## AP-2 alpha immunoprecipitation versus control IgG from adult mouse cerebellum

AP-2 is the heterotetrameric adaptor complex (alpha, beta, mu and sigma subunits) that links cargo and membrane lipids to clathrin during endocytosis. It is especially important at synapses for recycling synaptic vesicles. Here, proteins were immunoprecipitated with an antibody against the AP-2 alpha subunit from cerebellum of 8-week-old wild-type mice. They were compared with precipitates made with nonspecific control IgG to separate co-purifying partners from background binding.

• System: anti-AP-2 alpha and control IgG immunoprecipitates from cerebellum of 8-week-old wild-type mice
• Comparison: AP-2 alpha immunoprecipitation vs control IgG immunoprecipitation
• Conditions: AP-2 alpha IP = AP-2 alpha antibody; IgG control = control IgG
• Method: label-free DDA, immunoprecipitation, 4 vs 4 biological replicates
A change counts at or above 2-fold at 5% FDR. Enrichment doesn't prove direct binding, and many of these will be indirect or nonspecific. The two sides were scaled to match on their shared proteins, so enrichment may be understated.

Of 543 proteins compared, 110 were enriched.

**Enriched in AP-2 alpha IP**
• Clint1 | 150×
• Aak1 | 120×
• Dnajc6 | 120×
• Ap1b1 | 66×
• Tubg1/Tubg2 | 63×
• Snap91 | 38×
• Ap2a2 | 33×
• Ap2b1 | 27×
• Ap2a1 | 26×
• Cltc | 20×
• Ap2m1 | 18×
• Ap2s1 | 17×
• Hspa8 | 3.1×

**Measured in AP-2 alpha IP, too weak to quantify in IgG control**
• Gak | 4/4 replicates
• Cltb | 4/4 replicates
• Picalm | 4/4 replicates
• Clta | 4/4 replicates
• Hip1 | 4/4 replicates
• Rundc3a | 4/4 replicates
• Csnk2a1 | 4/4 replicates
• Epn1 | 4/4 replicates
• Tubgcp2 | 4/4 replicates
• Calcoco1 | 4/4 replicates
• Amph | 4/4 replicates
• Htatsf1 | 4/4 replicates
• Ap3b2 | 4/4 replicates
• Epn2 | 4/4 replicates
• Necap1 | 4/4 replicates
• Reps1 | 4/4 replicates
• Tubgcp3 | 4/4 replicates
• Numbl | 4/4 replicates
• Smap1 | 4/4 replicates
• Bin1 | 4/4 replicates
• Grid2ip | 4/4 replicates
• Rundc3b | 4/4 replicates
• Numb | 4/4 replicates
• Tubgcp4 | 4/4 replicates
• Itsn2 | 4/4 replicates
• Csnk2a2 | 4/4 replicates
• Phgdh | 4/4 replicates
• Eps15l1 | 4/4 replicates
• Itsn1 | 4/4 replicates
• Ralbp1 | 4/4 replicates
• Map7d2 | 4/4 replicates
• Cdk11b | 4/4 replicates
• Hspa1a/Hspa1b | 4/4 replicates
• Epn3 | 4/4 replicates
• Smap2 | 4/4 replicates
• Tub | 4/4 replicates
• Dennd1a | 4/4 replicates
• Map3k10 | 4/4 replicates
• Rbm14 | 4/4 replicates
• Matr3 | 4/4 replicates
• Agfg1 | 4/4 replicates
• Zranb2 | 4/4 replicates
• Gulp1 | 4/4 replicates
• Eps15 | 4/4 replicates
• Iws1 | 4/4 replicates
• Pex14 | 4/4 replicates
• Rab11fip5 | 4/4 replicates
• Ston2 | 4/4 replicates
• Stambpl1 | 4/4 replicates
• Dcaf1 | 4/4 replicates
• Ap3d1 | 4/4 replicates
• Tmod3 | 4/4 replicates
• Vapa | 4/4 replicates
• Ddb1 | 4/4 replicates
• Hip1r | 4/4 replicates
• Hnrnpa3 | 4/4 replicates
• Hnrnpa2b1 | 4/4 replicates
• Ubtf | 4/4 replicates
• Srsf2 | 4/4 replicates
• Scyl2 | 4/4 replicates
• Pik3c2a | 4/4 replicates
• Derpc | 4/4 replicates
• Sec16a | 4/4 replicates
• Opa1 | 4/4 replicates
• Ap3m2 | 4/4 replicates
• Specc1l | 4/4 replicates
• Arpc3 | 4/4 replicates
• Anp32c/Anp32a/Anp32b | 4/4 replicates
• Pip4k2b/Pip4k2a | 4/4 replicates
• 4933434E20Rik | 4/4 replicates
• Hspa2 | 4/4 replicates
• Pakap | 4/4 replicates
• Spock2 | 4/4 replicates
• Tnk2 | 4/4 replicates
• Ap3b1 | 4/4 replicates
• Fam98b | 4/4 replicates
• Ocrl | 4/4 replicates
• Hnrnpul2 | 4/4 replicates
• Shc3 | 4/4 replicates
• Rph3a | 4/4 replicates
• Csnk2b | 4/4 replicates
• Necap2 | 4/4 replicates
• Edc4 | 4/4 replicates
• Nme7 | 4/4 replicates
• Dctn1 | 4/4 replicates
• Rpl13a | 4/4 replicates
• Ina | 4/4 replicates
• Atp6v0c | 4/4 replicates
• Tubgcp5 | 4/4 replicates
• Tprn | 4/4 replicates
• Pdia3 | 4/4 replicates
• Tnrc6b | 4/4 replicates
• Tubgcp6 | 4/4 replicates
• Cttnbp2 | 4/4 replicates
• Gnaq/Gna14/Gna11 | 4/4 replicates
• Bmp2k | 4/4 replicates
• Hagh | 4/4 replicates

The most enriched proteins form the clathrin-mediated endocytosis machinery. They include all four AP-2 subunits, clathrin heavy and light chains, and accessory proteins such as AP180, epsin-1, amphiphysin, PICALM, HIP1, CLINT1, auxilin, and the AP-2-associated kinases AAK1 and GAK. AP-1 beta-1 is closely similar in sequence to the AP-2 beta subunit, so its enrichment may partly reflect shared peptides, while gamma-tubulin and its complex component are less expected partners.